PP_0357 ACT domain protein in Pseudomonas putida

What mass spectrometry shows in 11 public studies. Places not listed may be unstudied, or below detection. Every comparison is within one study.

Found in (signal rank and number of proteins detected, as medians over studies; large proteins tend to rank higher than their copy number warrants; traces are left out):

cultured cells — rank 1100 of 2100 (9 studies, middle half 990 to 1200)

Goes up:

fleQ deletion vs parent strain [engineered Pseudomonas putida KT2440 strain 2162 cells]: 2.2× (n=4)
acetate vs glucose as carbon source [Pseudomonas putida KT2440 wild-type strain cultures]: 22× (n=3)
1 g/L isoprenol vs glucose [Pseudomonas putida KT2440 wild-type cells carrying plasmid pTE518]: 2.9× (n=2)
2 g/L isoprenol vs glucose [Pseudomonas putida KT2440 wild-type cells carrying plasmid pTE518]: 2.6× (n=2)
48 h vs 8 h in tubes [Pseudomonas putida KT2440 engineered strain 2595]: 2.2× (n=3)

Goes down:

L-malate added to D-alanine vs D-alanine alone [engineered Pseudomonas putida KT2440 strain grown in M9 minimal medium]: 4.3× (n=3)
acetate-evolved clone vs parental strain, both grown in 100 mM acetate [genome-reduced Pseudomonas putida KT2440 SEM1.4 cells grown on acetate minimal medium]: 7.8× (n=4)
gacA E197K and fabB L77P double mutant vs parental strain, both grown in 100 mM acetate [genome-reduced Pseudomonas putida KT2440 SEM1.4 cells grown on acetate minimal medium]: 4.2× (n=4)